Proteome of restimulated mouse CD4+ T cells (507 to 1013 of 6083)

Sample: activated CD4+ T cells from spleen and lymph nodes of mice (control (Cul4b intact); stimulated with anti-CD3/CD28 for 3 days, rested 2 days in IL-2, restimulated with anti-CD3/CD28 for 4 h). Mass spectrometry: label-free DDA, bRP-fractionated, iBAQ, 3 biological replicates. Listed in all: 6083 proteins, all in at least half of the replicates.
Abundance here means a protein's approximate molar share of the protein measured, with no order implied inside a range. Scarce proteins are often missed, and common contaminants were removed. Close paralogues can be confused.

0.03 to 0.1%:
Gene name,Description
Acaa2,"3-ketoacyl-CoA thiolase, mitochondrial"
Acat2,"Acetyl-CoA acetyltransferase, cytosolic"
Adh5,Alcohol dehydrogenase class-3
Adsl,Adenylosuccinate lyase
Aip,AH receptor-interacting protein
Aldoc,Fructose-bisphosphate aldolase C
Apex1,DNA repair nuclease/redox regulator APEX1
Arhgef1,Rho guanine nucleotide exchange factor 1
Atp5me,"ATP synthase F(0) complex subunit e, mitochondrial"
Bax,Apoptosis regulator BAX
Bola2,BolA-like protein 2
Capns1,Calpain small subunit 1
Caprin1,Caprin-1
Capza2,F-actin-capping protein subunit alpha-2
Cbx1,Chromobox protein homolog 1
Chmp4b,Charged multivesicular body protein 4b
Cltc,Clathrin heavy chain 1
Cmpk1,UMP-CMP kinase
Coro1b,Coronin-1B
Coro1c,Coronin-1C
Cox4i1,"Cytochrome c oxidase subunit 4 isoform 1, mitochondrial"
Creb1,Cyclic AMP-responsive element-binding protein 1
Ctsd,Cathepsin D
Dcps,m7GpppX diphosphatase
Ddx39a,ATP-dependent RNA helicase DDX39A
Dhfr,Dihydrofolate reductase
Dhx15,ATP-dependent RNA helicase DHX15
Dhx9,ATP-dependent RNA helicase A
Dnajc8,DnaJ homolog subfamily C member 8
Eftud2,116 kDa U5 small nuclear ribonucleoprotein component
Eif3b,Eukaryotic translation initiation factor 3 subunit B
Eif3d,Eukaryotic translation initiation factor 3 subunit D
Eif3h,Eukaryotic translation initiation factor 3 subunit H
Evl,Ena/VASP-like protein
Ewsr1,RNA-binding protein EWS
Fermt3,Fermitin family homolog 3
Fh,"Fumarate hydratase, mitochondrial"
Fubp1,Far upstream element-binding protein 1
Glipr2,Golgi-associated plant pathogenesis-related protein 1
Glrx,Glutaredoxin-1
Glrx3,Glutaredoxin-3
Gnb2,Guanine nucleotide-binding protein G(I)/G(S)/G(T) subunit beta-2
Gspt1/Gspt2,Eukaryotic peptide chain release factor GTP-binding subunit ERF3A
Hk1,Hexokinase-1
Hnrnpul2,Heterogeneous nuclear ribonucleoprotein U-like protein 2
Iqgap1,Ras GTPase-activating-like protein IQGAP1
Kbtbd11,Kelch repeat and BTB domain-containing protein 11
Kcnab2,Voltage-gated potassium channel subunit beta-2
Lsm5,U6 snRNA-associated Sm-like protein LSm5
Matr3,Matrin-3
Micos13,MICOS complex subunit MIC13
Mtatp8,ATP synthase F(0) complex subunit 8
Mthfd1,"C-1-tetrahydrofolate synthase, cytoplasmic"
Nampt,Nicotinamide phosphoribosyltransferase
Nans,N-acetylneuraminate-9-phosphate synthase
Nars1,"Asparagine--tRNA ligase, cytoplasmic"
Nudc,Nuclear migration protein nudC
Nup85,Nuclear pore complex protein Nup85
Pabpn1,Polyadenylate-binding protein 2
Pcmt1,Protein-L-isoaspartate(D-aspartate) O-methyltransferase
Pdcd6ip,Programmed cell death 6-interacting protein
Pfdn5,Prefoldin subunit 5
Pnp,Purine nucleoside phosphorylase
Ppid,Peptidyl-prolyl cis-trans isomerase D
Prkar1a,cAMP-dependent protein kinase type I-alpha regulatory subunit
Psmb7,Proteasome subunit beta type-7
Psmb9,Proteasome subunit beta type-9
Psmc2,26S proteasome regulatory subunit 7
Psmc5,26S proteasome regulatory subunit 8
Psmd2,26S proteasome non-ATPase regulatory subunit 2
Ptprc,Receptor-type tyrosine-protein phosphatase C
Rars1,"Arginine--tRNA ligase, cytoplasmic"
Rbm14,RNA-binding protein 14
Rbm8a,RNA-binding protein 8A
Rpl22l1,Ribosomal protein eL22-like 1
Rtcb,RNA-splicing ligase RtcB homolog
RTRAF,"RNA transcription, translation and transport factor protein"
Sap18,Histone deacetylase complex subunit SAP18
Sash3,SAM and SH3 domain-containing protein 3
Septin9,Septin-9
Sf3a3,Splicing factor 3A subunit 3
Sfn,14-3-3 protein sigma
Skp1,S-phase kinase-associated protein 1
Sod2,"Superoxide dismutase [Mn], mitochondrial"
Srm,Spermidine synthase
Ssrp1,FACT complex subunit SSRP1
Suclg1,"Succinate--CoA ligase [ADP/GDP-forming] subunit alpha, mitochondrial"
Tgm2,Protein-glutamine gamma-glutamyltransferase 2
Txndc17,Thioredoxin domain-containing protein 17
Txnl1,Thioredoxin-like protein 1
Uba2,SUMO-activating enzyme subunit 2
Uchl3/Uchl4,Ubiquitin carboxyl-terminal hydrolase isozyme L3
Ufm1,Ubiquitin-fold modifier 1
Umps,Uridine 5'-monophosphate synthase
Uqcrc1,"Cytochrome b-c1 complex subunit 1, mitochondrial"
Wars1,"Tryptophan--tRNA ligase, cytoplasmic"
Ybx1,Y-box-binding protein 1

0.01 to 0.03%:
Gene,Name
Aars1,"Alanine--tRNA ligase, cytoplasmic"
Abce1,ATP-binding cassette sub-family E member 1
Acadl,"Long-chain specific acyl-CoA dehydrogenase, mitochondrial"
Acly,ATP-citrate synthase
Acot7,Cytosolic acyl coenzyme A thioester hydrolase
Acp1,Low molecular weight phosphotyrosine protein phosphatase
Actb,"Actin, cytoplasmic 1"
Actl6a,Actin-like protein 6A
Actr1a,Alpha-centractin
Add1,Alpha-adducin
Adss2,Adenylosuccinate synthetase isozyme 2
Ahsa1,Activator of 90 kDa heat shock protein ATPase homolog 1
Aimp2,Aminoacyl tRNA synthase complex-interacting multifunctional protein 2
Akr1a1,Aldo-keto reductase family 1 member A1
Alad,Delta-aminolevulinic acid dehydratase
Aldh2,"Aldehyde dehydrogenase, mitochondrial"
Aldh9a1,4-trimethylaminobutyraldehyde dehydrogenase
Anp32e,Acidic leucine-rich nuclear phosphoprotein 32 family member E
Anxa11,Annexin A11
Anxa7,Annexin A7
Ap2b1,AP-2 complex subunit beta
Api5,Apoptosis inhibitor 5
Aprt,Adenine phosphoribosyltransferase
Arcn1,Coatomer subunit delta
Arf5,ADP-ribosylation factor 5
Arhgap1,Rho GTPase-activating protein 1
Arhgap45,Rho GTPase-activating protein 45
Arl6ip5,PRA1 family protein 3
Arpc5l,Actin-related protein 2/3 complex subunit 5-like protein
Atp1a1,Sodium/potassium-transporting ATPase subunit alpha-1
Atp5mf,"ATP synthase F(0) complex subunit f, mitochondrial"
Atp5mg,"ATP synthase F(0) complex subunit g, mitochondrial"
Atp5pd,"ATP synthase peripheral stalk subunit d, mitochondrial"
Bcap31,B-cell receptor-associated protein 31
Bcas2,Pre-mRNA-splicing factor SPF27
Bcat2,"Branched-chain-amino-acid aminotransferase, mitochondrial"
Bdh1,"D-beta-hydroxybutyrate dehydrogenase, mitochondrial"
Blmh,Bleomycin hydrolase
Blvra,Biliverdin reductase A
Brk1,Protein BRICK1
Btf3l4,Transcription factor BTF3 homolog 4
Bud31,Protein BUD31 homolog
Bzw1,eIF5-mimic protein 2
C1qbp,"Complement component 1 Q subcomponent-binding protein, mitochondrial"
Cad,Multifunctional protein CAD
Calu,Calumenin
Cand1,Cullin-associated NEDD8-dissociated protein 1
Casp3,Caspase-3
Casp8,Caspase-8
Cbfb,Core-binding factor subunit beta
Cbr1,Carbonyl reductase [NADPH] 1
Ccdc124,Coiled-coil domain-containing protein 124
Cd48,CD48 antigen
Cd5,T-cell surface glycoprotein CD5
Cdc26,Anaphase-promoting complex subunit CDC26
Cdk1,Cyclin-dependent kinase 1
Cdv3,Protein CDV3
Cggbp1,CGG triplet repeat-binding protein 1
Chchd2,Coiled-coil-helix-coiled-coil-helix domain-containing protein 2
Chd4,Chromodomain-helicase-DNA-binding protein 4
Chmp1b2,Charged multivesicular body protein 1B2
Chordc1,Cysteine and histidine-rich domain-containing protein 1
Cks1b,Cyclin-dependent kinases regulatory subunit 1
Cks2,Cyclin-dependent kinases regulatory subunit 2
Cnpy2,Protein canopy homolog 2
Copa,Coatomer subunit alpha
Copb1,Coatomer subunit beta
Cope,Coatomer subunit epsilon
Cops4,COP9 signalosome complex subunit 4
Cops6,COP9 signalosome complex subunit 6
Cops9,COP9 signalosome complex subunit 9
Coro7,Coronin-7
Cox7a2,"Cytochrome c oxidase subunit 7A2, mitochondrial"
Cpne1,Copine-1
Cpsf6,Cleavage and polyadenylation specificity factor subunit 6
Crkl,Crk-like protein
Crlf3,Cytokine receptor-like factor 3
Csk,Tyrosine-protein kinase CSK
Csnk2a1,Casein kinase II subunit alpha
Csnk2b,Casein kinase II subunit beta
Ctbp1,C-terminal-binding protein 1
Cwc15,Spliceosome-associated protein CWC15 homolog
Cyc1,"Cytochrome c1, heme protein, mitochondrial"
Cyrib,CYFIP-related Rac1 interactor B
Dctn2,Dynactin subunit 2
Ddb1,DNA damage-binding protein 1
Ddost,Dolichyl-diphosphooligosaccharide--protein glycosyltransferase 48 kDa subunit
Ddx1,ATP-dependent RNA helicase DDX1
Ddx17,Probable ATP-dependent RNA helicase DDX17
Ddx19a,ATP-dependent RNA helicase DDX19A
Ddx46,Probable ATP-dependent RNA helicase DDX46
Ddx6,Probable ATP-dependent RNA helicase DDX6
Dkc1,H/ACA ribonucleoprotein complex subunit DKC1
Dld,"Dihydrolipoyl dehydrogenase, mitochondrial"
Dnaja1,DnaJ homolog subfamily A member 1
Dnaja2,DnaJ homolog subfamily A member 2
Dnajb11,DnaJ homolog subfamily B member 11
Dnmt1,DNA (cytosine-5)-methyltransferase 1
Dr1,Protein Dr1
Dynll2,"Dynein light chain 2, cytoplasmic"
Edf1,Endothelial differentiation-related factor 1
Eef1e1,Eukaryotic translation elongation factor 1 epsilon-1
Efhd2,EF-hand domain-containing protein D2
Eif3c,Eukaryotic translation initiation factor 3 subunit C
Eif3e,Eukaryotic translation initiation factor 3 subunit E
Eif3g,Eukaryotic translation initiation factor 3 subunit G
Eif3j2,Eukaryotic translation initiation factor 3 subunit J-B
Eif3k,Eukaryotic translation initiation factor 3 subunit K
Eif3l,Eukaryotic translation initiation factor 3 subunit L
Eif3m,Eukaryotic translation initiation factor 3 subunit M
Eif4b,Eukaryotic translation initiation factor 4B
Eif5,Eukaryotic translation initiation factor 5
Elmo1,Engulfment and cell motility protein 1
Elof1,Transcription elongation factor 1 homolog
Eny2,Transcription and mRNA export factor ENY2
Eprs1,Bifunctional glutamate/proline--tRNA ligase
Ero1a,ERO1-like protein alpha
Erp29,Endoplasmic reticulum resident protein 29
Erp44,Endoplasmic reticulum resident protein 44
Esyt1,Extended synaptotagmin-1
Etf1,Eukaryotic peptide chain release factor subunit 1
Farsa,Phenylalanine--tRNA ligase alpha subunit
Farsb,Phenylalanine--tRNA ligase beta subunit
Fis1,Mitochondrial fission 1 protein
Fkbp2,Peptidyl-prolyl cis-trans isomerase FKBP2
Flna,Filamin-A
Fmnl1,Formin-like protein 1
Fnbp1,Formin-binding protein 1
Frg1,Protein FRG1
Fyb1,FYN-binding protein 1
G6pdx,Glucose-6-phosphate 1-dehydrogenase X
Ganab,Neutral alpha-glucosidase AB
Gar1,H/ACA ribonucleoprotein complex subunit 1
Gars1,Glycine--tRNA ligase
Gart,Trifunctional purine biosynthetic protein adenosine-3
Gatd3,"Glutamine amidotransferase-like class 1 domain-containing protein 3, mitochondrial"
Glod4,Glyoxalase domain-containing protein 4
Glrx5,"Glutaredoxin-related protein 5, mitochondrial"
Gm2a,Ganglioside GM2 activator
Gmfb,Glia maturation factor beta
Gmps,GMP synthase [glutamine-hydrolyzing]
Gng5,Guanine nucleotide-binding protein G(I)/G(S)/G(O) subunit gamma-5
Gpx1,Glutathione peroxidase 1
Gpx4,Phospholipid hydroperoxide glutathione peroxidase GPX4
Grpel1,"GrpE protein homolog 1, mitochondrial"
H1-1,Histone H1.1
H1-3,Histone H1.3
Hadh,"Hydroxyacyl-coenzyme A dehydrogenase, mitochondrial"
Hadha,"Trifunctional enzyme subunit alpha, mitochondrial"
Hadhb,"Trifunctional enzyme subunit beta, mitochondrial"
Hars1,"Histidine--tRNA ligase, cytoplasmic"
Hnrnpdl,Heterogeneous nuclear ribonucleoprotein D-like
Hnrnpll,Heterogeneous nuclear ribonucleoprotein L-like
Hnrnpul1,Heterogeneous nuclear ribonucleoprotein U-like protein 1
Hsd17b10,3-hydroxyacyl-CoA dehydrogenase type-2
Hyou1,Hypoxia up-regulated protein 1
Hypk,Huntingtin-interacting protein K
Idh2,"Isocitrate dehydrogenase [NADP], mitochondrial"
Idh3a,"Isocitrate dehydrogenase [NAD] subunit alpha, mitochondrial"
Ikzf1,DNA-binding protein Ikaros
Il16,Pro-interleukin-16
Il2ra,Interleukin-2 receptor subunit alpha
Ilf3,Interleukin enhancer-binding factor 3
Impa1,Inositol monophosphatase 1
Ipo5,Importin-5
Irf4,Interferon regulatory factor 4
Itgb2,Integrin beta-2
Itpa,Inosine triphosphate pyrophosphatase
Jpt1,Jupiter microtubule associated homolog 1
Kgd4,Alpha-ketoglutarate dehydrogenase component 4
Lamtor3,Ragulator complex protein LAMTOR3
Lamtor5,Ragulator complex protein LAMTOR5
Lap3,Cytosol aminopeptidase
Lbr,Delta(14)-sterol reductase LBR
Lck,Proto-oncogene tyrosine-protein kinase LCK
Lcp2,Lymphocyte cytosolic protein 2
Lig1,DNA ligase 1
Lpxn,Leupaxin
Lrrc59,Leucine-rich repeat-containing protein 59
Lsm4,U6 snRNA-associated Sm-like protein LSm4
Lsm7,U6 snRNA-associated Sm-like protein LSm7
Luc7l3,Luc7-like protein 3
Ly6a,Lymphocyte antigen 6A-2/6E-1
Lypla1,Acyl-protein thioesterase 1
Lzic,Protein LZIC
Mad2l1,Mitotic spindle assembly checkpoint protein MAD2A
Magoh/Magohb,Protein mago nashi homolog
Mapk1,Mitogen-activated protein kinase 1
Mars1,"Methionine--tRNA ligase, cytoplasmic"
Mat2b,Methionine adenosyltransferase 2 subunit beta
Mcts1,Malignant T-cell-amplified sequence 1
Me2,"NAD-dependent malic enzyme, mitochondrial"
Meaf6,Chromatin modification-related protein MEAF6
Mpst,3-mercaptopyruvate sulfurtransferase
Mri1,Methylthioribose-1-phosphate isomerase
Msh3,DNA mismatch repair protein Msh3
Mta2,Metastasis-associated protein MTA2
Mtap,S-methyl-5'-thioadenosine phosphorylase
Mthfd1l,"Monofunctional C1-tetrahydrofolate synthase, mitochondrial"
Mybbp1a,Myb-binding protein 1A
Mydgf,Myeloid-derived growth factor
Myg1,MYG1 exonuclease
Myo1g,Unconventional myosin-Ig
Naa50,N-alpha-acetyltransferase 50
Nasp,Nuclear autoantigenic sperm protein
Ncbp2,Nuclear cap-binding protein subunit 2
Ndrg1,Protein NDRG1
Ndufa4,Cytochrome c oxidase subunit NDUFA4
Ndufa5,NADH dehydrogenase [ubiquinone] 1 alpha subcomplex subunit 5
Ndufa6,NADH dehydrogenase [ubiquinone] 1 alpha subcomplex subunit 6
Ndufs5,NADH dehydrogenase [ubiquinone] iron-sulfur protein 5
Ndufs6,"NADH dehydrogenase [ubiquinone] iron-sulfur protein 6, mitochondrial"
Ndufv1,"NADH dehydrogenase [ubiquinone] flavoprotein 1, mitochondrial"
Nedd8,Ubiquitin-like protein NEDD8
Nhp2,H/ACA ribonucleoprotein complex subunit 2
Nolc1,Nucleolar and coiled-body phosphoprotein 1
Npm3,Nucleoplasmin-3
Nsfl1c,NSFL1 cofactor p47
Nsun2,RNA cytosine C(5)-methyltransferase NSUN2
Nucb1,Nucleobindin-1
Nucks1,Nuclear ubiquitous casein and cyclin-dependent kinase substrate 1
Nudcd2,NudC domain-containing protein 2
Nudt21,Cleavage and polyadenylation specificity factor subunit 5
Nudt5,ADP-sugar pyrophosphatase
Numa1,Nuclear mitotic apparatus protein 1
Oat,"Ornithine aminotransferase, mitochondrial"
Ola1,Obg-like ATPase 1
Ostf1,Osteoclast-stimulating factor 1
Otub1,Ubiquitin thioesterase OTUB1
Oxct1,"Succinyl-CoA:3-ketoacid coenzyme A transferase 1, mitochondrial"
Pafah1b1,Platelet-activating factor acetylhydrolase IB subunit beta
Pafah1b3,Platelet-activating factor acetylhydrolase IB subunit alpha1
Parp1,Poly [ADP-ribose] polymerase 1
Pbdc1,Protein PBDC1
Pcnp,PEST proteolytic signal-containing nuclear protein
Pdap1,28 kDa heat- and acid-stable phosphoprotein
Pdcd10,Programmed cell death protein 10
Pdcd5,Programmed cell death protein 5
Pdcd6,Programmed cell death protein 6
Pdha1,"Pyruvate dehydrogenase E1 component subunit alpha, somatic form, mitochondrial"
Pdhb,"Pyruvate dehydrogenase E1 component subunit beta, mitochondrial"
Pfas,Phosphoribosylformylglycinamidine synthase
Pfdn1,Prefoldin subunit 1
Pfdn2,Prefoldin subunit 2
Pfdn6,Prefoldin subunit 6
Pfkl,"ATP-dependent 6-phosphofructokinase, liver type"
Pgm1,Phosphoglucomutase-1
Phpt1,14 kDa phosphohistidine phosphatase
Pin1,Peptidyl-prolyl cis-trans isomerase NIMA-interacting 1
Pin4,Peptidyl-prolyl cis-trans isomerase NIMA-interacting 4
Pitpna,Phosphatidylinositol transfer protein alpha isoform
Pml,Protein PML
Polr2e,"DNA-directed RNA polymerases I, II, and III subunit RPABC1"
Ppih,Peptidyl-prolyl cis-trans isomerase H
Ppil1,Peptidyl-prolyl cis-trans isomerase-like 1
Ppm1g,Protein phosphatase 1G
Ppp1r2,Protein phosphatase inhibitor 2
Ppp1r7,Protein phosphatase 1 regulatory subunit 7
Prdx3,"Thioredoxin-dependent peroxide reductase, mitochondrial"
Prep,Prolyl endopeptidase
Prkcsh,Glucosidase 2 subunit beta
Prmt1,Protein arginine N-methyltransferase 1
Prpf31,U4/U6 small nuclear ribonucleoprotein Prp31
Prpf8,Pre-mRNA-processing-splicing factor 8
Psap,Prosaposin
Psip1,PC4 and SFRS1-interacting protein
Psmb6,Proteasome subunit beta type-6
Psmc1,26S proteasome regulatory subunit 4
Psmc3,26S proteasome regulatory subunit 6A
Psmd1,26S proteasome non-ATPase regulatory subunit 1
Psmd13,26S proteasome non-ATPase regulatory subunit 13
Psmd14,26S proteasome non-ATPase regulatory subunit 14
Psmd3,26S proteasome non-ATPase regulatory subunit 3
Psmd4,26S proteasome non-ATPase regulatory subunit 4
Psmd6,26S proteasome non-ATPase regulatory subunit 6
Psme3,Proteasome activator complex subunit 3
Psme3ip1,PSME3-interacting protein
Pspc1,Paraspeckle component 1
Psph,Phosphoserine phosphatase
Ptbp3,Polypyrimidine tract-binding protein 3
Ptpa,Serine/threonine-protein phosphatase 2A activator
Ptprcap,Protein tyrosine phosphatase receptor type C-associated protein
Puf60,Poly(U)-binding-splicing factor PUF60
Purb,Transcriptional regulator protein Pur-beta
Pycr2,Pyrroline-5-carboxylate reductase 2
Pygb,"Glycogen phosphorylase, brain form"
Pym1,Partner of Y14 and mago
Qars1,Glutamine--tRNA ligase
Qdpr,Dihydropteridine reductase
Rab11b,Ras-related protein Rab-11B
Rab1a,Ras-related protein Rab-1A
Rab7a,Ras-related protein Rab-7a
Rad23b,UV excision repair protein RAD23 homolog B
Rae1,mRNA export factor
Rangap1,Ran GTPase-activating protein 1
Raver1,Ribonucleoprotein PTB-binding 1
Rbm25,RNA-binding protein 25
Rbm39,RNA-binding protein 39
Rbpj,Recombining binding protein suppressor of hairless
Rbx1,E3 ubiquitin-protein ligase RBX1
Rcc1,Regulator of chromosome condensation
Rdx,Radixin
Rexo2,"Oligoribonuclease, mitochondrial"
Rfc4,Replication factor C subunit 4
Rgs10,Regulator of G-protein signaling 10
Rhog,Rho-related GTP-binding protein RhoG
Rnps1,RNA-binding protein with serine-rich domain 1
Rpa1,Replication protein A 70 kDa DNA-binding subunit
Rpa2,Replication protein A 32 kDa subunit
Rpl38,Large ribosomal subunit protein eL38
Rpn1,Dolichyl-diphosphooligosaccharide--protein glycosyltransferase subunit 1
Rprd1b,Regulation of nuclear pre-mRNA domain-containing protein 1B
Rps27l,Small ribosomal subunit protein eS27-like
Rrm1,Ribonucleoside-diphosphate reductase large subunit
Rsl1d1,Ribosomal L1 domain-containing protein 1
Sar1b,Small COPII coat GTPase SAR1B
Satb1,DNA-binding protein SATB1
Sbds,Ribosome maturation protein SBDS
Scp2,Sterol carrier protein 2
Sdf2l1,Stromal cell-derived factor 2-like protein 1
Sdha,"Succinate dehydrogenase [ubiquinone] flavoprotein subunit, mitochondrial"
Sdhb,"Succinate dehydrogenase [ubiquinone] iron-sulfur subunit, mitochondrial"
Sec13,Protein SEC13 homolog
Selenoh,Selenoprotein H
Sephs1,"Selenide, water dikinase 1"
Septin11,Septin-11
Septin2,Septin-2
Sf3a1,Splicing factor 3A subunit 1
Sf3a2,Splicing factor 3A subunit 2
Sf3b1,Splicing factor 3B subunit 1
Sf3b3,Splicing factor 3B subunit 3
Sf3b6,Splicing factor 3B subunit 6
Sfxn1,Sideroflexin-1
Sh3bgrl,Adapter Sh3bgrl
Sh3kbp1,SH3 domain-containing kinase-binding protein 1
Shmt1,"Serine hydroxymethyltransferase, cytosolic"
Skic8,Superkiller complex protein 8
Smap,Small acidic protein
Smarca5,SWI/SNF-related matrix-associated actin-dependent regulator of chromatin subfamily A member 5
Smc1a,Structural maintenance of chromosomes protein 1A
Smc2,Structural maintenance of chromosomes protein 2
Smc3,Structural maintenance of chromosomes protein 3
Smc4,Structural maintenance of chromosomes protein 4
Smu1,WD40 repeat-containing protein SMU1
Snrnp200,U5 small nuclear ribonucleoprotein 200 kDa helicase
Snrnp40,U5 small nuclear ribonucleoprotein 40 kDa protein
Snrpb2,U2 small nuclear ribonucleoprotein B''
Snw1,SNW domain-containing protein 1
Snx2,Sorting nexin-2
Snx3,Sorting nexin-3
Snx5,Sorting nexin-5
Sp100,Nuclear autoantigen Sp-100
Spcs2,Signal peptidase complex subunit 2
Spcs3,Signal peptidase complex subunit 3
Spr,Sepiapterin reductase
Sptan1,"Spectrin alpha chain, non-erythrocytic 1"
Sptbn1,"Spectrin beta chain, non-erythrocytic 1"
Srrt,Serrate RNA effector molecule homolog
Ssr4,Translocon-associated protein subunit delta
Stk10,Serine/threonine-protein kinase 10
Stk26,Serine/threonine-protein kinase 26
Stk4,Serine/threonine-protein kinase 4
Stoml2,"Stomatin-like protein 2, mitochondrial"
Strap,Serine-threonine kinase receptor-associated protein
Sumo3,Small ubiquitin-related modifier 3
Supt16h,FACT complex subunit SPT16
Tapbp,Tapasin
Tars1,"Threonine--tRNA ligase 1, cytoplasmic"
Tcea1,Transcription elongation factor A protein 1
Tcerg1,Transcription elongation regulator 1
Tes,Testin
Tgtp1/Tgtp2,T-cell-specific guanine nucleotide triphosphate-binding protein 1
Thrap3,Thyroid hormone receptor-associated protein 3
Thumpd1,THUMP domain-containing protein 1
Timm8a1,Mitochondrial import inner membrane translocase subunit Tim8 A
Timm9,Mitochondrial import inner membrane translocase subunit Tim9
Tmed10,Transmembrane emp24 domain-containing protein 10
Tmod3,Tropomodulin-3
Tmpo,"Lamina-associated polypeptide 2, isoforms alpha/zeta"
Tnfaip8l2,Tumor necrosis factor alpha-induced protein 8-like protein 2
Tnpo1,Transportin-1
Tomm34,Mitochondrial import receptor subunit TOM34
Tpd52l2,Tumor protein D54
Tpp2,Tripeptidyl-peptidase 2
Tpr,Nucleoprotein TPR
Trir,Telomerase RNA component interacting RNase
Tsn,Translin
Tuba1a/Tuba3a,Tubulin alpha-1A chain
Tuba4a,Tubulin alpha-4A chain
Tufm,"Elongation factor Tu, mitochondrial"
Txnrd1,"Thioredoxin reductase 1, cytoplasmic"
Ube2k,Ubiquitin-conjugating enzyme E2 K
Ube2m,NEDD8-conjugating enzyme Ubc12
Ubl4a,Ubiquitin-like protein 4A
Ubl5,Ubiquitin-like protein 5
Ubxn1,UBX domain-containing protein 1
Uchl5,Ubiquitin carboxyl-terminal hydrolase isozyme L5
Ufc1,Ubiquitin-fold modifier-conjugating enzyme 1
Uqcrfs1,"Cytochrome b-c1 complex subunit Rieske, mitochondrial"
Uqcrh,"Cytochrome b-c1 complex subunit 6, mitochondrial"
Usp5,Ubiquitin carboxyl-terminal hydrolase 5
Vbp1,Prefoldin subunit 3
Vdac1,Non-selective voltage-gated ion channel VDAC1
Vdac2,Non-selective voltage-gated ion channel VDAC2
Vps29,Vacuolar protein sorting-associated protein 29
Vps4b,Vacuolar protein sorting-associated protein 4B
Vrk1,Serine/threonine-protein kinase VRK1
Zap70,Tyrosine-protein kinase ZAP-70
Zfp36l1,mRNA decay activator protein ZFP36L1
Znf207,BUB3-interacting and GLEBS motif-containing protein ZNF207